**Gprasp3 G protein-coupled receptor associated sorting protein 3 in Mus musculus [Q6PB60]**

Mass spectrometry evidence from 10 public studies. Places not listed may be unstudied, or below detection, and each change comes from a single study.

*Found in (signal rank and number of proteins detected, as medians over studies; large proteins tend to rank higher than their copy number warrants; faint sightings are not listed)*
- C2C12 cells | #4200 of 7200 (1 study)
- neuroblastoma tumor | #5000 of 8200 (2 studies, 4400 to 5600)
- embryo head | #4800 of 7400 (1 study)
- spinal cord stem cell cultures | #5000 of 7700 (1 study)

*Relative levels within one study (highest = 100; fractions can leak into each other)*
- fractions of neural stem cells: cytosol 100, whole 82, nucleus 36

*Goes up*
- cytoplasmic fraction of bone marrow cells from INR leukemic mice co-cultured with bone marrow endothelial cells | Compound 27 Elovl1 inhibitor (5 days) vs vehicle | 1.5x (n=3)
- CD8+ T cells from wild-type mice | CD3/CD28 stimulation for 48 h vs not stimulated, Foxk1 knockout | quantified only in KO 48 h (n=4)

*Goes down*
- primary cortical neurons cultured from E16.5 C57BL/6 mouse embryos | NMDA-induced chemical LTD vs untreated | 1.8x (n=4)
- mouse MBEC4 brain microvascular endothelial cells | low arginine vs normal arginine medium, both with DMSO | 1.6x (n=3)

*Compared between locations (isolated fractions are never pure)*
- mouse neural stem cells | nucleus vs whole cell input | 2.3x lower (n=4)
- mouse neural stem cells | nucleus vs cytosol | 2.9x lower (n=4)